== Extracellular vesicles from human brain microvascular endothelial cells: 100 µM morphine versus untreated ==

Primary human brain microvascular endothelial cells were exposed to 100 µM morphine for 24 h, the highest concentration tested that did not reduce viability, or left untreated. Vesicles were captured from the conditioned medium with magnetic beads that bind lipid bilayers and analysed by label-free mass spectrometry. Morphine is a mu-opioid receptor agonist used clinically for pain.

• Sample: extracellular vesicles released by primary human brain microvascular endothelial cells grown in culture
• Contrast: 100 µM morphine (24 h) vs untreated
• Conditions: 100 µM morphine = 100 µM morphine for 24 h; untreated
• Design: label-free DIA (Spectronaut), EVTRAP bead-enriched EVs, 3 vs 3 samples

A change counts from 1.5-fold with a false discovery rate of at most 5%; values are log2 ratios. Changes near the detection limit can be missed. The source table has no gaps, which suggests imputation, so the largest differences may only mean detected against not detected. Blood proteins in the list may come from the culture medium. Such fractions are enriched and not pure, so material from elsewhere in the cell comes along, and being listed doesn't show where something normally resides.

Of 1508 proteins compared, 35 were higher and 5 lower in “100 µM morphine” than in “untreated”.

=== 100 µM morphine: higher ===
symbol	protein_name	log2_ratio	replicates_agreeing
SELENOF	Selenoprotein F	+1.7	3/3
ZNF207	BUB3-interacting and GLEBS motif-containing protein ZNF207	+1.7	3/3
ATP5MG	ATP synthase F(0) complex subunit g, mitochondrial	+1.6	3/3
DAD1	Dolichyl-diphosphooligosaccharide--protein glycosyltransferase subunit DAD1	+1.6	3/3
MCM4	DNA replication licensing factor MCM4	+1.5	3/3
TAF15	TATA-binding protein-associated factor 2N	+1.5	3/3
DDX21	Nucleolar RNA helicase 2	+1.5	3/3
FUS	RNA-binding protein FUS	+1.4	3/3
PLOD2	Procollagen-lysine,2-oxoglutarate 5-dioxygenase 2	+1.4	3/3
UQCRC2	Cytochrome b-c1 complex subunit 2, mitochondrial	+1.3	3/3
HSP90B1	Endoplasmin	+1.3	3/3
RRAS	Ras-related protein R-Ras	+1.2	3/3
HYOU1	Hypoxia up-regulated protein 1	+1.2	3/3
PDIA4	Protein disulfide-isomerase A4	+1.1	3/3
HSPA5	Endoplasmic reticulum chaperone BiP	+1.0	3/3
DDOST	Dolichyl-diphosphooligosaccharide--protein glycosyltransferase 48 kDa subunit	+1.0	3/3
EMG1	Ribosomal RNA small subunit methyltransferase NEP1	+1.0	3/3
RTN4	Reticulon-4	+1.0	3/3
SF3A1	Splicing factor 3A subunit 1	+0.9	3/3
HNRNPA2B1	Heterogeneous nuclear ribonucleoproteins A2/B1	+0.9	3/3
HNRNPU	Heterogeneous nuclear ribonucleoprotein U	+0.9	3/3
DBN1	Drebrin	+0.9	3/3
PRDX4	Peroxiredoxin-4	+0.9	3/3
PPIB	Peptidyl-prolyl cis-trans isomerase B	+0.8	3/3
SERPINH1	Serpin H1	+0.8	3/3
PHB2	Prohibitin-2	+0.8	3/3
ITGA5	Integrin alpha-5	+0.8	3/3
HNRNPC	Heterogeneous nuclear ribonucleoproteins C1/C2	+0.8	3/3
AHNAK	Neuroblast differentiation-associated protein AHNAK	+0.8	3/3
P4HB	Protein disulfide-isomerase	+0.7	3/3
GANAB	Neutral alpha-glucosidase AB	+0.7	3/3
RAB2A	Ras-related protein Rab-2A	+0.7	3/3
PDIA3	Protein disulfide-isomerase A3	+0.6	3/3
SF3B3	Splicing factor 3B subunit 3	+0.6	3/3
HK1	Hexokinase-1	+0.6	3/3

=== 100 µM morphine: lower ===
gene	protein_name	log2_ratio	replicates_agreeing
GAS6	Growth arrest-specific protein 6	-1.4	3/3
GASK1B	Golgi-associated kinase 1B	-0.8	3/3
HSPG2	Basement membrane-specific heparan sulfate proteoglycan core protein	-0.8	3/3
TUFM	Elongation factor Tu, mitochondrial	-0.8	3/3
DIPK2B	Divergent protein kinase domain 2B	-0.7	3/3

Many increases fall on endoplasmic reticulum proteins involved in protein folding and N-glycosylation, such as BiP, endoplasmin, HYOU1, PDIA4, DDOST, peroxiredoxin-4 and cyclophilin B, along with RNA-binding proteins like FUS, TAF15 and hnRNPs. GAS6 and perlecan are among the few proteins that decrease.